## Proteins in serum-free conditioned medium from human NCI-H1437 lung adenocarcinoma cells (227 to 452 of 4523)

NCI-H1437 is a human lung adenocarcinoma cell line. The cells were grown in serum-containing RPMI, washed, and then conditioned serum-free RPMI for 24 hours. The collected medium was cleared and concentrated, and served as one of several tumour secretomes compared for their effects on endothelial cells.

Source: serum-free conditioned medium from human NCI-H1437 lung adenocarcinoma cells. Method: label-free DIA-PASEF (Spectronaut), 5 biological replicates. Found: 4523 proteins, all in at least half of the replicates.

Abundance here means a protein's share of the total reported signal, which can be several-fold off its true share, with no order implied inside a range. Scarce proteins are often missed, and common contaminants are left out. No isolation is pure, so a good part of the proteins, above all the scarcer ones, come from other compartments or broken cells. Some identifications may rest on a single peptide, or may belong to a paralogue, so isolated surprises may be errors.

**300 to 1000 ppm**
ACTA1 Actin, alpha skeletal muscle: known location: cytoplasm and cytoskeleton
ACTG1 Actin, cytoplasmic 2: known location: cytoplasm and cytoskeleton
ACTN4 Alpha-actinin-4: known location: nucleus and cytoplasm
AFAP1 Actin filament-associated protein 1: known location: cytoplasm and cytoskeleton
AKR1A1 Aldo-keto reductase family 1 member A1: known location: cytoplasm and cytosol
AKR1C2 Aldo-keto reductase family 1 member C2: known location: cytoplasm and cytosol
AKR1C3 Aldo-keto reductase family 1 member C3: known location: cytoplasm
AMIGO2 Amphoterin-induced protein 2: known location: cell membrane and nucleus
ANGPTL4 Angiopoietin-related protein 4: known location: secreted and extracellular space
ANXA1 Annexin A1: known location: nucleus and cytoplasm
ANXA5 Annexin A5
APLP2 Amyloid beta precursor like protein 2: known location: cell membrane and nucleus
APRT Adenine phosphoribosyltransferase: known location: cytoplasm
ARF3/ARF1 ADP-ribosylation factor 3: known location: Golgi and cytoplasm
ARHGDIA Rho GDP-dissociation inhibitor 1: known location: cytoplasm
ARPC4 Actin-related protein 2/3 complex subunit 4: known location: cytoplasm and cytoskeleton
ASS1 Argininosuccinate synthase: known location: cytoplasm and cytosol
ATP1A1 Sodium/potassium-transporting ATPase subunit alpha-1: known location: cell membrane and basolateral cell membrane
ATP1B1 Sodium/potassium-transporting ATPase subunit beta-1: known location: cell membrane and apical cell membrane
ATP5F1A ATP synthase F(1) complex subunit alpha, mitochondrial: known location: mitochondrion and cell membrane
ATP6AP2 Renin receptor: known location: endoplasmic reticulum and lysosome
AZGP1 Zinc-alpha-2-glycoprotein: known location: secreted
B4GAT1 Beta-1,4-glucuronyltransferase 1: known location: Golgi
BASP1 Brain acid soluble protein 1: known location: cell membrane and cell projection
BLVRB Flavin reductase (NADPH): known location: cytoplasm
BOLA2 BolA-like protein 2: known location: cytoplasm and nucleus
CA12 Carbonic anhydrase 12: known location: membrane and cell membrane
CA9 Carbonic anhydrase 9: known location: nucleus and nucleolus
CAND1 Cullin-associated NEDD8-dissociated protein 1: known location: cytoplasm and nucleus
CANT1 Soluble calcium-activated nucleotidase 1: known location: endoplasmic reticulum and Golgi
CAST Calpastatin
CBR3 Carbonyl reductase [NADPH] 3: known location: cytoplasm
CCN5 CCN family member 5: known location: secreted
CCT2 T-complex protein 1 subunit beta: known location: cytoplasm
CCT4 T-complex protein 1 subunit delta: known location: cytoplasm and melanosome
CCT5 T-complex protein 1 subunit epsilon: known location: cytoplasm and cytoskeleton
CCT8 T-complex protein 1 subunit theta: known location: cytoplasm and cytoskeleton
CD46 Membrane cofactor protein: known location: cytoplasmic vesicle and secretory vesicle
CD55 Complement decay-accelerating factor: known location: cell membrane and secreted
CDV3 Protein CDV3 homolog: known location: cytoplasm
CFD Complement factor D: known location: secreted
CLTA Clathrin light chain A: known location: cytoplasmic vesicle membrane and membrane
CLTC Clathrin heavy chain 1: known location: cytoplasmic vesicle membrane and membrane
COL18A1 Collagen alpha-1(XVIII) chain: known location: secreted and extracellular space
CS Citrate synthase, mitochondrial: known location: mitochondrion
CSRP1 Cysteine and glycine-rich protein 1: known location: nucleus
CSTB Cystatin-B: known location: cytoplasm and nucleus
CTC1 CST complex subunit CTC1: known location: nucleus and chromosome
CTSA Lysosomal protective protein: known location: lysosome
CTSV Cathepsin L2: known location: lysosome
CTTN Src substrate cortactin: known location: cytoplasm and cytoskeleton
CYCS Cytochrome c: known location: mitochondrion
DBI Acyl-CoA-binding protein: known location: endoplasmic reticulum and Golgi
DCTPP1 dCTP pyrophosphatase 1: known location: mitochondrion and nucleus
DDT D-dopachrome decarboxylase: known location: cytoplasm
DSTN Destrin
EEF1A2 Elongation factor 1-alpha 2: known location: endoplasmic reticulum
EFEMP1 EGF-containing fibulin-like extracellular matrix protein 1: known location: secreted and extracellular space
EFNA1 Ephrin-A1: known location: cell membrane and secreted
EIF2S1 Eukaryotic translation initiation factor 2 subunit 1: known location: cytoplasm and stress granule
EIF2S3 Eukaryotic translation initiation factor 2 subunit 3: known location: cytoplasm and cytosol
EIF3J Eukaryotic translation initiation factor 3 subunit J: known location: cytoplasm
EIF4B Eukaryotic translation initiation factor 4B
EIF5 Eukaryotic translation initiation factor 5: known location: cytoplasm
EIF6 Eukaryotic translation initiation factor 6: known location: cytoplasm and nucleus
ERH Enhancer of rudimentary homolog: known location: nucleus
ERP29 Endoplasmic reticulum resident protein 29: known location: endoplasmic reticulum and melanosome
EXT1 Exostosin-1: known location: Golgi and endoplasmic reticulum
EXT2 Exostosin-2: known location: Golgi and endoplasmic reticulum
EZR Ezrin: known location: apical cell membrane and cell projection
F11R Junctional adhesion molecule A: known location: cell junction and tight junction
FAH Fumarylacetoacetase
FBP2 Fructose-1,6-bisphosphatase isozyme 2: known location: cell junction and cytoplasm
FH Fumarate hydratase, mitochondrial: known location: mitochondrion and cytoplasm
FLNB Filamin-B: known location: cytoplasm and cell cortex
FN1 Fibronectin: known location: secreted and extracellular space
FSCN1 Fascin: known location: cytoplasm and cytosol
FSTL4 Follistatin-related protein 4: known location: secreted
FUBP1 Far upstream element-binding protein 1: known location: nucleus
FUCA2 Plasma alpha-L-fucosidase: known location: secreted
GAA Lysosomal alpha-glucosidase: known location: lysosome
GANAB Neutral alpha-glucosidase AB: known location: endoplasmic reticulum and Golgi
GCLM Glutamate--cysteine ligase regulatory subunit
GDF15 Growth/differentiation factor 15: known location: secreted
GGCT Gamma-glutamylcyclotransferase
GLO1 Lactoylglutathione lyase
GRN Progranulin: known location: secreted and lysosome
H1-2 Histone H1.2: known location: nucleus and chromosome
H1-4 Histone H1.4: known location: nucleus and chromosome
H1-5 Histone H1.5: known location: nucleus and chromosome
H2BC11/H2BC17/H2BC3/… Histone H2B type 1-J: known location: nucleus and chromosome
HDGF Hepatoma-derived growth factor: known location: nucleus and cytoplasm
HEXA Beta-hexosaminidase subunit alpha: known location: lysosome
HMGA1 High mobility group protein HMG-I/HMG-Y: known location: nucleus and chromosome
HMGB3 High mobility group protein B3: known location: nucleus and chromosome
HNRNPD Heterogeneous nuclear ribonucleoprotein D0: known location: nucleus and cytoplasm
HNRNPK Heterogeneous nuclear ribonucleoprotein K: known location: cytoplasm and nucleus
HNRNPL Heterogeneous nuclear ribonucleoprotein L: known location: nucleus and nucleoplasm
HSPA4 Heat shock 70 kDa protein 4: known location: cytoplasm
IFI30 Gamma-interferon-inducible lysosomal thiol reductase: known location: secreted and lysosome
IGFBP5 Insulin-like growth factor-binding protein 5: known location: secreted and cytoplasm
KLK6 Kallikrein-6: known location: secreted and nucleus
LCN2 Neutrophil gelatinase-associated lipocalin: known location: secreted and cytoplasmic granule lumen
LGALS1 Galectin-1: known location: secreted and extracellular space
LIMCH1 LIM and calponin homology domains-containing protein 1: known location: cytoplasm and cytoskeleton
LMNB1 Lamin-B1: known location: nucleus
LTA4H Leukotriene A-4 hydrolase: known location: cytoplasm
MAGEA4 Melanoma-associated antigen 4
MENT Protein MENT: known location: secreted
MET Hepatocyte growth factor receptor: known location: membrane and secreted
MSLN Mesothelin: known location: cell membrane and Golgi
MTHFD1 C-1-tetrahydrofolate synthase, cytoplasmic: known location: cytoplasm
MUC5AC Mucin-5AC: known location: secreted
MYDGF Myeloid-derived growth factor: known location: secreted and endoplasmic reticulum
MYH9 Myosin-9: known location: cytoplasm and cytoskeleton
NACA Nascent polypeptide-associated complex subunit alpha, muscle-specific form: known location: cytoplasm and nucleus
NBL1 Neuroblastoma suppressor of tumorigenicity 1: known location: secreted
NCL Nucleolin: known location: nucleus and nucleolus
NEDD8 Ubiquitin-like protein NEDD8: known location: nucleus
NME1 Nucleoside diphosphate kinase A: known location: cytoplasm and nucleus
NONO Non-POU domain-containing octamer-binding protein: known location: nucleus and nucleolus
NTN4 Netrin-4: known location: secreted and extracellular space
NUTF2 Nuclear transport factor 2: known location: cytoplasm and cytosol
OAT Ornithine aminotransferase, mitochondrial: known location: mitochondrion
OLA1 Obg-like ATPase 1: known location: cytoplasm and nucleus
PAICS Bifunctional phosphoribosylaminoimidazole carboxylase/phosphoribosylaminoimidazole succinocarboxamide synthetase
PARK7 Parkinson disease protein 7: known location: cell membrane and cytoplasm
PCBD1 Pterin-4-alpha-carbinolamine dehydratase: known location: cytoplasm and nucleus
PCBP3 Poly(rC)-binding protein 3: known location: cytoplasm
PCDH1 Protocadherin-1: known location: cell junction and cell membrane
PDCD6IP Programmed cell death 6-interacting protein: known location: cytoplasm and cytosol
PDLIM1 PDZ and LIM domain protein 1: known location: cytoplasm and cytoskeleton
PFKP ATP-dependent 6-phosphofructokinase, platelet type: known location: cytoplasm
PGP Glycerol-3-phosphate phosphatase
PLEC Plectin: known location: cytoplasm and cytoskeleton
PLOD1 Procollagen-lysine,2-oxoglutarate 5-dioxygenase 1: known location: rough endoplasmic reticulum membrane
PLOD2 Procollagen-lysine,2-oxoglutarate 5-dioxygenase 2: known location: rough endoplasmic reticulum membrane
PPA1 Inorganic pyrophosphatase: known location: cytoplasm
PPARD Peroxisome proliferator-activated receptor delta: known location: nucleus
PRCP Lysosomal Pro-X carboxypeptidase: known location: lysosome
PRKCSH Glucosidase 2 subunit beta: known location: endoplasmic reticulum
PSMB1 Proteasome subunit beta type-1: known location: cytoplasm and nucleus
PSMB2 Proteasome subunit beta type-2: known location: cytoplasm and nucleus
PSMB3 Proteasome subunit beta type-3: known location: cytoplasm and nucleus
PSMB4 Proteasome subunit beta type-4: known location: cytoplasm and nucleus
PSMB6 Proteasome subunit beta type-6: known location: cytoplasm and nucleus
PSMB7 Proteasome subunit beta type-7: known location: cytoplasm and nucleus
PSMD2 26S proteasome non-ATPase regulatory subunit 2
PTGES3 Prostaglandin E synthase 3: known location: cytoplasm
PTGFRN Prostaglandin F2 receptor negative regulator: known location: endoplasmic reticulum and Golgi
PTMS Parathymosin
PTPRD Receptor-type tyrosine-protein phosphatase delta: known location: membrane
PTPRF Receptor-type tyrosine-protein phosphatase F: known location: membrane
PTPRS Receptor-type tyrosine-protein phosphatase S: known location: cell membrane and cell projection
PYGM Glycogen phosphorylase, muscle form
RAB7A Ras-related protein Rab-7a: known location: cytoplasmic vesicle and phagosome membrane
RAC1 Ras-related C3 botulinum toxin substrate 1: known location: cell membrane and melanosome
RANBP1 Ran-specific GTPase-activating protein
RAP1B Ras-related protein Rap-1b: known location: cell membrane and cytoplasm
RBMX RNA-binding motif protein, X chromosome: known location: nucleus
RNPEP Aminopeptidase B: known location: secreted
RPL22 Large ribosomal subunit protein eL22: known location: cytoplasm
RPL29 Large ribosomal subunit protein eL29: known location: cytoplasm
RPL34 Large ribosomal subunit protein eL34: known location: cytoplasm and cytosol
RPL35A Large ribosomal subunit protein eL33: known location: cytoplasm
RPL4 Large ribosomal subunit protein uL4: known location: cytoplasm
RPL6 Large ribosomal subunit protein eL6: known location: cytoplasm and cytosol
RPLP2 Large ribosomal subunit protein P2
RPS14 Small ribosomal subunit protein uS11: known location: cytoplasm and nucleus
RPS15A Small ribosomal subunit protein uS8: known location: cytoplasm and nucleus
RPS16 Small ribosomal subunit protein uS9: known location: cytoplasm and nucleus
RPS2 Small ribosomal subunit protein uS5: known location: cytoplasm and nucleus
RPS21 Small ribosomal subunit protein eS21: known location: cytoplasm and cytosol
RPS28 Small ribosomal subunit protein eS28: known location: cytoplasm and cytosol
RPS3 Small ribosomal subunit protein uS3: known location: cytoplasm and nucleus
RPS4X Small ribosomal subunit protein eS4, X isoform: known location: cytoplasm and nucleus
RPS8 Small ribosomal subunit protein eS8: known location: cytoplasm and membrane
RUVBL2 RuvB-like 2: known location: nucleus and nucleoplasm
S100A14 Protein S100-A14: known location: cytoplasm
S100A16 Protein S100-A16: known location: nucleus and nucleolus
SEMA3C Semaphorin-3C: known location: secreted
SEMA4B Semaphorin-4B: known location: membrane
SERBP1 SERPINE1 mRNA-binding protein 1: known location: cytoplasm and nucleus
SF3B2 Splicing factor 3B subunit 2: known location: nucleus
SHISA5 Protein shisa-5: known location: endoplasmic reticulum and nucleus
SIAE Sialate O-acetylesterase: known location: lysosome and cytoplasm
SLIT1 Slit homolog 1 protein: known location: secreted
SND1 Staphylococcal nuclease domain-containing protein 1: known location: cytoplasm and nucleus
SNRPE Small nuclear ribonucleoprotein E: known location: cytoplasm and cytosol
SORT1 Sortilin: known location: Golgi and endosome membrane
SPP1 Osteopontin: known location: secreted
SPTAN1 Spectrin alpha chain, non-erythrocytic 1: known location: cytoplasm and cytoskeleton
SPTBN1 Spectrin beta chain, non-erythrocytic 1: known location: cytoplasm and cytoskeleton
SQSTM1 Sequestosome-1: known location: cytoplasmic vesicle and autophagosome
SRGN Serglycin: known location: cytoplasmic granule and cytolytic granule
SRI Sorcin: known location: cytoplasm and sarcoplasmic reticulum membrane
SRPX2 Sushi repeat-containing protein SRPX2: known location: secreted and cytoplasm
SSBP1 Single-stranded DNA-binding protein, mitochondrial: known location: mitochondrion
ST13 Hsc70-interacting protein: known location: cytoplasm
STMN1 Stathmin: known location: cytoplasm and cytoskeleton
SUMO2 Small ubiquitin-related modifier 2: known location: nucleus and pml body
SYNCRIP Heterogeneous nuclear ribonucleoprotein Q: known location: cytoplasm and microsome
SYPL1 Synaptophysin-like protein 1: known location: cytoplasmic vesicle membrane and melanosome
TCP1 T-complex protein 1 subunit alpha: known location: cytoplasm and cytosol
TFPI Tissue factor pathway inhibitor: known location: secreted and microsome membrane
TK2 Thymidine kinase 2, mitochondrial: known location: mitochondrion
TMPO Lamina-associated polypeptide 2, isoforms beta/gamma: known location: nucleus and cytoplasm
TMSB10 Thymosin beta-10: known location: cytoplasm and cytoskeleton
TPD52 Tumor protein D52
TPP1 Tripeptidyl-peptidase 1: known location: lysosome and melanosome
TSKU Tsukushi: known location: secreted
TUBA1B Tubulin alpha-1B chain: known location: cytoplasm and cytoskeleton
TUBA4B Tubulin-like protein alpha-4B: known location: cytoplasm and cytoskeleton
TUBB Tubulin beta chain: known location: cytoplasm and cytoskeleton
TXNDC17 Thioredoxin domain-containing protein 17: known location: cytoplasm
UBE2K Ubiquitin-conjugating enzyme E2 K: known location: cytoplasm
UBE2L3 Ubiquitin-conjugating enzyme E2 L3: known location: nucleus and cytoplasm
USP19 Ubiquitin carboxyl-terminal hydrolase 19: known location: endoplasmic reticulum
VEGFA Vascular endothelial growth factor A, long form: known location: cytoplasm and nucleus
VPS29 Vacuolar protein sorting-associated protein 29: known location: cytoplasm and membrane
XRCC6 X-ray repair cross-complementing protein 6: known location: nucleus and chromosome
YBX1 Y-box-binding protein 1: known location: cytoplasm and nucleus
YIPF3 Protein YIPF3: known location: cell membrane and cytoplasm
YWHAH 14-3-3 protein eta
YWHAQ 14-3-3 protein theta: known location: cytoplasm
ZFYVE19 Abscission/NoCut checkpoint regulator: known location: cytoplasm and cytoskeleton